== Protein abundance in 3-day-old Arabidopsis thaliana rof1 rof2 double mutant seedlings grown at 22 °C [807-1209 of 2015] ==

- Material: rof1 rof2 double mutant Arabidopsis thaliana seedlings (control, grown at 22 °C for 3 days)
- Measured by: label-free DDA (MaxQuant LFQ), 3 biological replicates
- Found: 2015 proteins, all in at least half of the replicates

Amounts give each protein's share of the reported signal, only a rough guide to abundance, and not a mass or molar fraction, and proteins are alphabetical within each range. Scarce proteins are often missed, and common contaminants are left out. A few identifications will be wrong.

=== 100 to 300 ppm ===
- ACC1 – Acetyl-CoA carboxylase 1
- ACLA-3 – ATP-citrate synthase alpha chain protein 3
- ACR11 – ACT domain-containing protein ACR11
- ADK2 – Adenylate kinase 3
- AGP31 – Non-classical arabinogalactan protein 31
- AGT1 – Serine--glyoxylate aminotransferase
- AHASS1 – Acetolactate synthase small subunit 1, chloroplastic
- AIM1 – Peroxisomal fatty acid beta-oxidation multifunctional protein AIM1
- At1g04420 – NAD(P)-linked oxidoreductase superfamily protein
- At1g27090 – Glycine-rich protein
- At1g29670 – GDSL esterase/lipase At1g29670
- At1g42960 – Inner membrane localized protein
- At1g50380 – Prolyl endopeptidase
- At1g54780 – UPF0603 protein At1g54780, chloroplastic
- At1g72550 – Phenylalanine--tRNA ligase beta subunit, cytoplasmic
- At2g04520 – Eukaryotic translation initiation factor 4C
- At2g34040 – Apoptosis inhibitory protein 5 (API5)
- At2g35010 – Thioredoxin O1, mitochondrial
- At2g35410 – Putative chloroplast RNA binding protein
- At2g40660 – Nucleic acid-binding, OB-fold-like protein
- At2g44640 – Expressed protein
- At2g44790 – Uclacyanin-2
- At2g44920 – Thylakoid lumenal 15 kDa protein 1, chloroplastic
- At3g04600 – Tryptophan--tRNA ligase, cytoplasmic
- At3g05900 – Neurofilament protein-like protein
- At3g08943 – ARM repeat superfamily protein
- At3g12800 – Peroxisomal 2,4-dienoyl-CoA reductase [(3E)-enoyl-CoA-producing]
- At3g15360 – Thioredoxin M4, chloroplastic
- At3g17020 – AT3g17020/K14A17_14
- At3g26720 – Alpha-mannosidase At3g26720
- At4g09670 – Uncharacterized oxidoreductase At4g09670
- At4g13780 – Methionine--tRNA ligase, cytoplasmic
- At4g38220 – Aminoacylase-1
- At5g05010 – Coatomer subunit delta
- At5g13850 – Nascent polypeptide-associated complex subunit alpha-like protein 3
- At5g13980 – Probable alpha-mannosidase At5g13980
- At5g19440 – At5g19440
- At5g19860 – At5g19860
- At5g46580 – Pentatricopeptide repeat-containing protein At5g46580, chloroplastic
- At5g47190 – Large ribosomal subunit protein bL19cy
- At5g55070 – Dihydrolipoyllysine-residue succinyltransferase component of 2-oxoglutarate dehydrogenase complex 1, mitochondrial
- At5g63680 – Pyruvate kinase
- ATS1 – Glycerol-3-phosphate acyltransferase, chloroplastic
- ATUSP – AT3g53990
- BCAT3 – Branched-chain-amino-acid aminotransferase 3, chloroplastic
- BFRUCT3 – Acid beta-fructofuranosidase 3, vacuolar
- BGAL10 – Beta-galactosidase 10
- CBR2 – NADH-cytochrome b5 reductase-like protein
- CCaP2 – Cytosolic calcium-binding protein 2
- CGR2 – Probable pectin methylesterase CGR2
- CLPB3 – Chaperone protein ClpB3, chloroplastic
- CLPR1 – ATP-dependent Clp protease proteolytic subunit-related protein 1, chloroplastic
- CLPR3 – ATP-dependent Clp protease proteolytic subunit-related protein 3, chloroplastic
- CLPT2 – ATP-dependent Clp protease ATP-binding subunit CLPT2, chloroplastic
- CP12-1 – Calvin cycle protein CP12-1, chloroplastic
- CP33C – RNA-binding (RRM/RBD/RNP motifs) family protein
- CSD2 – Superoxide dismutase [Cu-Zn] 2, chloroplastic
- CSP41A – Chloroplast stem-loop binding protein of 41 kDa a, chloroplastic
- CSY4 – Citrate synthase 4, mitochondrial
- CYP20-1 – Peptidyl-prolyl cis-trans isomerase CYP20-1
- CYP73A5 – Trans-cinnamate 4-monooxygenase
- CYTB5-D – Cytochrome B5 isoform D
- DGR2 – Protein DUF642 L-GALACTONO-1,4-LACTONE-RESPONSIVE GENE 2
- DHAR1 – Glutathione S-transferase DHAR1, mitochondrial
- DRP1A – Phragmoplastin DRP1A
- DRP2B – Dynamin-2B
- ECHIA – Probable enoyl-CoA hydratase 1, peroxisomal
- EIF4A3 – Eukaryotic initiation factor 4A-III homolog
- ENO1 – Enolase 1, chloroplastic
- ERF1-2 – Eukaryotic peptide chain release factor subunit 1-2
- F13I12.120 – Thylakoid soluble phosphoprotein
- F27K7.11 – 3-phosphoshikimate 1-carboxyvinyltransferase
- F28N24.2 – Uncharacterized protein F28N24.2
- FIB2/FIB1 – rRNA 2'-O-methyltransferase fibrillarin 2
- FLA2 – Fasciclin-like arabinogalactan protein 2
- FQR1 – NAD(P)H dehydrogenase (quinone) FQR1
- FTSZ1 – Cell division protein FtsZ homolog 1, chloroplastic
- GDH1 – Glutamate dehydrogenase 1
- GDI1 – Guanosine nucleotide diphosphate dissociation inhibitor 1
- GDPDL4 – Glycerophosphodiester phosphodiesterase GDPDL4
- GLPK – Glycerol kinase
- GLYK – D-glycerate 3-kinase, chloroplastic
- GLYR2 – Glyoxylate/succinic semialdehyde reductase 2, chloroplastic
- GRXS15 – Monothiol glutaredoxin-S15, mitochondrial
- GRXS16 – Bifunctional monothiol glutaredoxin-S16, chloroplastic
- GSTU20 – Glutathione S-transferase U20
- HDT3 – Histone deacetylase HDT3
- HHL1 – Protein HHL1, chloroplastic
- HISN8 – Histidinol dehydrogenase, chloroplastic
- HOL1 – Thiocyanate methyltransferase 1
- HOP1 – Hsp70-Hsp90 organizing protein 1
- HOP2 – Hsp70-Hsp90 organizing protein 2
- IAR4 – Pyruvate dehydrogenase E1 component subunit alpha-2, mitochondrial
- IPP2 – Isopentenyl-diphosphate Delta-isomerase II, chloroplastic
- LAP2 – Leucine aminopeptidase 2, chloroplastic
- LEA46 – Late embryogenesis abundant protein 46
- LHCA1 – Chlorophyll a-b binding protein 6, chloroplastic
- LIL3.1 – Light-harvesting complex-like protein 3 isotype 1, chloroplastic
- LIL3.2 – Light-harvesting complex-like protein 3 isotype 2, chloroplastic
- LTPG1 – Non-specific lipid transfer protein GPI-anchored 1
- MEE59 – AT4g37300/C7A10_60
- MIRO1 – Mitochondrial Rho GTPase 1
- MMT1 – Methionine S-methyltransferase
- MRH10.6 – Nuclear transport factor 2 (NTF2) family protein with RNA binding (RRM-RBD-RNP motifs) domain-containing protein
- MSRB2 – Peptide methionine sulfoxide reductase B2, chloroplastic
- MTG13.11 – Low-density receptor-like protein
- NAD7 – NADH dehydrogenase [ubiquinone] iron-sulfur protein 2
- NAP1;1 – Nucleosome assembly protein 1;1
- NTF2B – Nuclear transport factor 2B
- OST48 – Dolichyl-diphosphooligosaccharide--protein glycosyltransferase 48 kDa subunit
- PAP13 – Probable plastid-lipid-associated protein 13, chloroplastic
- PAP2 – Probable plastid-lipid-associated protein 2, chloroplastic
- PAP26 – Bifunctional purple acid phosphatase 26
- PAP6 – Plastid-lipid-associated protein 6, chloroplastic
- PDH-E1 ALPHA – Pyruvate dehydrogenase E1 component subunit alpha-3, chloroplastic
- PDIL1-4 – Protein disulfide isomerase-like 1-4
- PDIL2-3 – Protein disulfide-isomerase 2-3
- PER44 – Peroxidase 44
- PGD1 – 6-phosphogluconate dehydrogenase, decarboxylating 1, chloroplastic
- PGLP1B/PGLP1A – Phosphoglycolate phosphatase 1B, chloroplastic
- PGM1 – 2,3-bisphosphoglycerate-independent phosphoglycerate mutase 1
- PHS1 – Alpha-glucan phosphorylase 1
- PICC – Early endosome antigen
- PIN1 – Peptidyl-prolyl cis-trans isomerase Pin1
- PKP2 – Plastidial pyruvate kinase 2
- PNP1 – Polyribonucleotide nucleotidyltransferase 1, chloroplastic
- PP2AA1 – Serine/threonine-protein phosphatase 2A 65 kDa regulatory subunit A alpha isoform
- PPC1 – Phosphoenolpyruvate carboxylase 1
- PSAE2 – Photosystem I reaction center subunit IV B, chloroplastic
- PSAH1/PSAH2 – Photosystem I reaction center subunit VI-1, chloroplastic
- PTAC17 – At1g80480
- PURA – Adenylosuccinate synthetase, chloroplastic
- RABD2C/RABD2B – Ras-related protein RABD2c
- RBP45B – Polyadenylate-binding protein RBP45B
- RBP47A – Polyadenylate-binding protein RBP47A
- RFNR1 – Ferredoxin--NADP reductase, root isozyme 1, chloroplastic
- RH11 – DEAD-box ATP-dependent RNA helicase 11
- rpl16 – Large ribosomal subunit protein uL16c
- RPL35 – Large ribosomal subunit protein bL35c
- RPL35D – Large ribosomal subunit protein uL29w
- RPL36A – Large ribosomal subunit protein eL36z
- RPN12A – 26S proteasome non-ATPase regulatory subunit 8 homolog A
- RPP1C – Large ribosomal subunit protein P1y
- RPS16-1 – Small ribosomal subunit protein bS16cy
- RPT3 – 26S proteasome regulatory subunit 6B homolog
- RPT4B – 26S proteasome regulatory subunit S10B homolog B
- SAL1 – 3'(2'),5'-bisphosphate nucleotidase 1
- SAM2 – S-adenosylmethionine synthase 2
- SAR1B/SAR1A – Small COPII coat GTPase SAR1B
- SBT1.4 – Subtilisin-like protease SBT1.4
- SHM3 – Serine hydroxymethyltransferase 3, chloroplastic
- STR4 – Rhodanese-like domain-containing protein 4, chloroplastic
- THF1 – Protein THYLAKOID FORMATION 1, chloroplastic
- TIF3H1 – Eukaryotic translation initiation factor 3 subunit H
- TIM9 – Mitochondrial import inner membrane translocase subunit TIM9
- TOM9-2 – Mitochondrial import receptor subunit TOM9-2
- TUBB9 – Tubulin beta-9 chain
- U2A' – U2 small nuclear ribonucleoprotein A'
- UBC36 – Ubiquitin-conjugating enzyme E2 36
- UGT74F2 – UDP-glycosyltransferase 74F2
- VCS – Enhancer of mRNA-decapping protein 4
- VHA-B2 – V-type proton ATPase subunit B2
- VHA-G1 – V-type proton ATPase subunit G1
- WHY1 – Single-stranded DNA-binding protein WHY1, chloroplastic
- XK2 – Xylulose kinase 2
- XTH4 – Xyloglucan endotransglucosylase/hydrolase protein 4

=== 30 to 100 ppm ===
- ABCI7 – Protein ABCI7, chloroplastic
- accD – Acetyl-coenzyme A carboxylase carboxyl transferase subunit beta, chloroplastic
- ACO2 – Aconitate hydratase 2, mitochondrial
- ADF4/ADF1 – Actin-depolymerizing factor 4
- ADG2 – Glucose-1-phosphate adenylyltransferase large subunit 1, chloroplastic
- AED3 – Aspartyl protease AED3
- AHA1 – ATPase 1, plasma membrane-type
- AKR2B – Ankyrin repeat domain-containing protein 2B
- AKR4C8 – Aldo-keto reductase family 4 member C8
- ALDH12A1 – Delta-1-pyrroline-5-carboxylate dehydrogenase 12A1, mitochondrial
- ALDH3F1 – Aldehyde dehydrogenase family 3 member F1
- APP1 – Aminopeptidase P1
- APT1 – Adenine phosphoribosyltransferase 1, chloroplastic
- ARA1 – L-arabinokinase
- ASD1 – Alpha-L-arabinofuranosidase 1
- ASN2 – Asparagine synthetase [glutamine-hydrolyzing] 2
- At1g12230 – transaldolase
- At1g17220 – Translation initiation factor IF-2, chloroplastic
- At1g18070 – Eukaryotic peptide chain release factor GTP-binding subunit
- At1g23100 – Protein groES
- At1g26550 – Peptidyl-prolyl cis-trans isomerase
- At1g33040 – Nascent polypeptide-associated complex subunit alpha-like protein 5
- At1g33810 – Zinc finger/BTB domain protein
- At1g48610 – Putative DNA-binding protein At1g48610
- At1g60710 – Probable aldo-keto reductase 4
- At1g62020 – Coatomer subunit alpha-1
- At1g62640 – Beta-ketoacyl-[acyl-carrier-protein] synthase III, chloroplastic
- At1g63660 – GMP synthase [glutamine-hydrolyzing]
- At1g66430 – Probable fructokinase-6, chloroplastic
- At2g02050 – NADH dehydrogenase [ubiquinone] 1 beta subcomplex subunit 7
- At2g20360 – NADH dehydrogenase [ubiquinone] 1 alpha subcomplex subunit 9, mitochondrial
- At2g21160 – Translocon-associated protein subunit alpha
- At2g21530 – At2g21530
- At2g32520 – Alpha/beta-Hydrolases superfamily protein
- At3g02730 – Thioredoxin F1, chloroplastic
- At3g02760 – Histidine--tRNA ligase, cytoplasmic
- At3g15260 – Probable protein phosphatase 2C 39
- At3g18860 – AT3g18860/MCB22_3
- At3g23600 – Alpha/beta-Hydrolases superfamily protein
- At3g45310 – Thiol protease aleurain-like
- At3g49470 – Nascent polypeptide-associated complex subunit alpha-like protein 2
- At4g17830 – Acetylornithine deacetylase
- At4g19880 – Glutathione S-transferase family protein
- At4g27450 – AT4g27450/F27G19_50
- At4g31340 – Uncharacterized protein AT4g31340
- At4g39680 – SAP domain-containing protein
- At5g06060 – Tropinone reductase homolog At5g06060
- At5g07830 – Heparanase-like protein 1
- At5g08300 – Succinate--CoA ligase [ADP-forming] subunit alpha-1, mitochondrial
- At5g08530 – NADH dehydrogenase [ubiquinone] flavoprotein 1, mitochondrial
- At5g12110 – Elongation factor 1-beta 1
- At5g14450 – GDSL esterase/lipase At5g14450
- At5g19370 – Rhodanese-like/PpiC domain-containing protein 12, chloroplastic
- At5g20160 – AT5g20160/F5O24_50
- At5g38660/MBB18_21 – Uncharacterized protein At5g38660/MBB18_21
- At5g39410 – Probable mitochondrial saccharopine dehydrogenase-like oxidoreductase At5g39410
- At5g47890 – NADH dehydrogenase [ubiquinone] 1 alpha subcomplex subunit 2
- At5g51010 – Rubredoxin-like superfamily protein
- At5g66090 – Cell wall integrity/stress response component
- ATP1 – Probable pterin-4-alpha-carbinolamine dehydratase, chloroplastic
- BCCP1 – Biotin carboxyl carrier protein of acetyl-CoA carboxylase 1, chloroplastic
- BRR2A – DExH-box ATP-dependent RNA helicase DExH12
- CAD1 – Probable cinnamyl alcohol dehydrogenase 1
- CAP1 – Cyclase-associated protein 1
- CBR1 – NADH--cytochrome b5 reductase 1
- CBSCBS2 – SNF1-related protein kinase regulatory subunit gamma-1-like
- CHC1 – Clathrin heavy chain 1
- CHI1 – Chalcone--flavanone isomerase 1
- CHLI2 – Magnesium-chelatase subunit ChlI-2, chloroplastic
- CITRX – Thioredoxin-like protein CITRX, chloroplastic
- CLPB1 – Chaperone protein ClpB1
- CLPR2 – ATP-dependent Clp protease proteolytic subunit-related protein 2, chloroplastic
- CLPT1 – ATP-dependent Clp protease ATP-binding subunit CLPT1, chloroplastic
- CSY2 – Citrate synthase 2, peroxisomal
- CXE13 – Probable carboxylesterase 13
- CXE5 – Probable carboxylesterase 5
- DAPB1/DAPB2 – 4-hydroxy-tetrahydrodipicolinate reductase 1, chloroplastic
- DAPF – Diaminopimelate epimerase, chloroplastic
- DHAR2 – Glutathione S-transferase DHAR2
- DHAR3 – Glutathione S-transferase DHAR3, chloroplastic
- DHS1 – Phospho-2-dehydro-3-deoxyheptonate aldolase 1, chloroplastic
- DJA6 – Chaperone protein dnaJ A6, chloroplastic
- DRG3 – Developmentally-regulated G-protein 3
- DVR – Divinyl chlorophyllide a 8-vinyl-reductase, chloroplastic
- ECP63 – Late embryogenesis abundant protein ECP63
- ECR – Very-long-chain enoyl-CoA reductase
- ECT2 – YTH domain-containing protein ECT2
- EDD1 – Glycine--tRNA ligase, chloroplastic/mitochondrial 2
- EIF4G – Eukaryotic translation initiation factor 4G
- EIF6-2 – Eukaryotic translation initiation factor 6-2
- EMB3004 – Bifunctional 3-dehydroquinate dehydratase/shikimate dehydrogenase, chloroplastic
- F14P22.40 – Uncharacterized protein F14P22.40
- F14P3.15 – Eukaryotic translation initiation factor 3 subunit M
- F22D16.19 – F22D16.19 protein
- F25A4.12 – F25A4.12 protein
- F28J12.100 – Adenylosuccinate lyase
- F4P12_260 – Tetratricopeptide repeat (TPR)-like superfamily protein
- F7A7.17 – Light-inducible protein ATLS1
- FAB2 – Stearoyl-[acyl-carrier-protein] 9-desaturase 7, chloroplastic
- FAD6 – Omega-6 fatty acid desaturase, chloroplastic
- FAX3 – Protein FATTY ACID EXPORT 3, chloroplastic
- FFC – Signal recognition particle subunit SRP54, chloroplastic
- FKBP12 – Peptidyl-prolyl cis-trans isomerase FKBP12
- FLU – Protein FLUORESCENT IN BLUE LIGHT, chloroplastic
- FOLD4 – Bifunctional protein FolD 4, chloroplastic
- FSD2 – Superoxide dismutase [Fe] 2, chloroplastic
- FSD3 – Superoxide dismutase [Fe] 3, chloroplastic
- FTSZ2-1 – Cell division protein FtsZ homolog 2-1, chloroplastic
- GAD1/GAD4 – Glutamate decarboxylase 1
- GAD2 – Glutamate decarboxylase 2
- GATA – Glutamyl-tRNA(Gln) amidotransferase subunit A, chloroplastic/mitochondrial
- GEP – Probable glutamyl endopeptidase, chloroplastic
- GH3.15 – Indole-3-acetic acid-amido synthetase GH3.15
- GLY3 – Persulfide dioxygenase ETHE1 homolog, mitochondrial
- GSH1 – Glutamate--cysteine ligase, chloroplastic
- GSTF2 – Glutathione S-transferase F2
- GSTT1 – Glutathione S-transferase T1
- GSTU17 – Glutathione S-transferase U17
- GYRA – DNA gyrase subunit A, chloroplastic/mitochondrial
- HBP1 – At1g17100
- HISN4 – Imidazole glycerol phosphate synthase hisHF, chloroplastic
- HP30-2 – Chloroplastic import inner membrane translocase subunit HP30-2
- HSBP – Heat shock factor-binding protein
- HXK1 – Hexokinase-1
- IDH1/IDH3 – Isocitrate dehydrogenase [NAD] regulatory subunit 1, mitochondrial
- IRP5 – Alba DNA/RNA-binding protein
- JAL36 – Jacalin-related lectin 36
- KAB1 – Probable voltage-gated potassium channel subunit beta
- KPNB1 – Importin subunit beta-1
- KTI5 – Kunitz trypsin inhibitor 5
- LA1 – La protein 1
- LACS7 – Long chain acyl-CoA synthetase 7, peroxisomal
- MAB16.20 – Alpha/beta-Hydrolases superfamily protein
- MAGO – Protein mago nashi homolog
- MAP1B – Methionine aminopeptidase 1B, chloroplastic
- MDH2 – Malate dehydrogenase 2, cytoplasmic
- MEC18.18 – Aha1 domain-containing protein
- MEE4/At2g33220 – NADH dehydrogenase [ubiquinone] 1 alpha subcomplex subunit 13-A
- MFP1 – MAR-binding filament-like protein 1
- MLP28 – MLP-like protein 28
- MORF2 – Multiple organellar RNA editing factor 2, chloroplastic
- MRF3 – MA3 DOMAIN-CONTAINING TRANSLATION REGULATORY FACTOR 3
- MUR1 – GDP-mannose 4,6 dehydratase 2
- MXC17.8 – AT5g24690/MXC17_8
- NAD9 – NADH dehydrogenase [ubiquinone] iron-sulfur protein 3
- NMT1 – Glycylpeptide N-tetradecanoyltransferase 1
- NUCL1 – Nucleolin 1
- OEP161 – Outer envelope pore protein 16-1, chloroplastic
- OOP – Organellar oligopeptidase A, chloroplastic/mitochondrial
- OSCA3.1 – Hyperosmolality-gated Ca2+ permeable channel 3.1
- OTC – Ornithine transcarbamylase, chloroplastic
- OVA3 – Glutamate--tRNA ligase, chloroplastic/mitochondrial
- P67 – Pentatricopeptide repeat-containing protein At4g16390, chloroplastic
- PAE11 – Pectin acetylesterase 11
- PAE7 – Pectin acetylesterase 7
- PAP4 – Probable plastid-lipid-associated protein 4, chloroplastic
- PATL1 – Patellin-1
- PBB2 – Proteasome subunit beta type-7-B
- PBC1 – Proteasome subunit beta type-3-A
- PCNA2 – Proliferating cell nuclear antigen 2
- PDF1B – Peptide deformylase 1B, chloroplastic/mitochondrial
- PDS – 15-cis-phytoene desaturase, chloroplastic/chromoplastic
- PER2/PER1 – Peroxidase 2
- PER45 – Peroxidase 45
- PEX11E – Peroxisomal membrane protein 11E
- PEX14 – Peroxisomal membrane protein PEX14
- PGI1 – Glucose-6-phosphate isomerase 1, chloroplastic
- PHB6 – Prohibitin-6, mitochondrial
- PHOS32 – Universal stress protein PHOS32
- PLSP1 – Chloroplast processing peptidase
- PMD2 – Peroxisomal and mitochondrial division factor 2
- PMM – Phosphomannomutase
- PPD5 – PsbP domain-containing protein 5, chloroplastic
- PRF1 – Profilin-1
- PRF2 – Profilin-2
- PRS4 – Ribose-phosphate pyrophosphokinase 4
- PSAT2 – Phosphoserine aminotransferase 2, chloroplastic
- PTAC10 – Protein PLASTID TRANSCRIPTIONALLY ACTIVE 10
- PXG5 – Probable peroxygenase 5
- PYD1 – Dihydropyrimidine dehydrogenase (NADP(+)), chloroplastic
- Q8LEB8 – Quinone oxidoreductase-like protein
- Q8LFH1 – Aldose 1-epimerase
- RABB1C – Ras-related protein RABB1c
- RABC1 – Ras-related protein RABC1
- RAF1.2 – Rubisco accumulation factor 1.2, chloroplastic
- RANBP1C – Ran-binding protein 1 homolog c
- RD2 – Adenine nucleotide alpha hydrolases-like superfamily protein
- RH38 – DEAD-box ATP-dependent RNA helicase 38
- RH6 – DEAD-box ATP-dependent RNA helicase 6
- RHON1 – Rho-N domain-containing protein 1, chloroplastic
- RNJ – Ribonuclease J
- RPL13D – Large ribosomal subunit protein eL13x
- RPL17 – Large ribosomal subunit protein bL17c
- RPN8A/RPN8B – 26S proteasome non-ATPase regulatory subunit 7 homolog A
- RPN9B – 26S proteasome non-ATPase regulatory subunit 13 homolog B
- RPP1B – Large ribosomal subunit protein P1z
- RPS25B – Small ribosomal subunit protein eS25y
- RPS31 – Small ribosomal subunit protein bTHXc
- RPS3B – Small ribosomal subunit protein uS3y
- RPS7B – Small ribosomal subunit protein eS7y
- RTNLB1 – Reticulon-like protein B1
- SAFE1 – Rubisco methyltransferase family protein
- SAHH2 – Adenosylhomocysteinase 2
- SAP2 – Eukaryotic aspartyl protease family protein
- SBP2 – Selenium-binding protein 2
- SHM2 – Serine hydroxymethyltransferase 2, mitochondrial
- SKL2 – Probable inactive shikimate kinase like 2, chloroplastic
- SKP1A – SKP1-like protein 1A
- SKS4 – At4g22010
- SLP1 – SPFH/Band 7/PHB domain-containing membrane-associated protein family
- SPI-1 – At1g71950
- SQD1 – UDP-sulfoquinovose synthase, chloroplastic
- SSL9 – Protein STRICTOSIDINE SYNTHASE-LIKE 9
- SYNC1 – Asparagine--tRNA ligase, cytoplasmic 1
- SYT1 – Synaptotagmin-1
- T12C14_60 – Carbohydrate-binding-like fold
- T20H2.2 – T20H2.2 protein
- T6H22.14 – Obg-like ATPase 1
- T8P21.12 – Uncharacterized protein At2g37970
- TATB – Sec-independent protein translocase protein TATB, chloroplastic
- TIF3F1 – Eukaryotic translation initiation factor 3 subunit F
- TIM10 – Mitochondrial import inner membrane translocase subunit TIM10
- TL17 – Thylakoid lumenal 17.4 kDa protein, chloroplastic
- TMN9 – Transmembrane 9 superfamily member 9
- TOC33 – Translocase of chloroplast 33, chloroplastic
- TSA1 – Tryptophan synthase alpha chain, chloroplastic
- TUBB1 – Tubulin beta-1 chain
- TUBB8 – Tubulin beta-8 chain
- UGT73B4/UGT73B5 – UDP-glycosyltransferase 73B4
- VHA-d2 – V-type proton ATPase subunit d2
- VHA-H – V-type proton ATPase subunit H
- VLN2 – Villin-2
- VTE3 – 2-methyl-6-phytyl-1,4-hydroquinone methyltransferase, chloroplastic
- WHY3 – Single-stranded DNA-binding protein WHY3, chloroplastic
- WIN1 – Acetylornithine aminotransferase, chloroplastic/mitochondrial
- YCF54 – Protein YCF54, chloroplastic
- ZDS1 – Zeta-carotene desaturase, chloroplastic/chromoplastic